## PGP – Phosphoglycolate phosphatase, Chlorocebus sabaeus

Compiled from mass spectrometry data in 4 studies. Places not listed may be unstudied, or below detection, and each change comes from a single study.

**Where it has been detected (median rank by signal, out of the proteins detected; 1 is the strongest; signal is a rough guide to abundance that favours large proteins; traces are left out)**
  COS-7 cells; rank 1600 of 7900 (1 study)
  Vero E6 cells; rank 1300 of 5100 (2 studies, 980 to 1700)
  Vero E6 cells (Chlorocebus sabaeus with Severe acute respiratory syndrome coronavirus 2); rank 1700 of 4400 (3 studies, 1600 to 2600)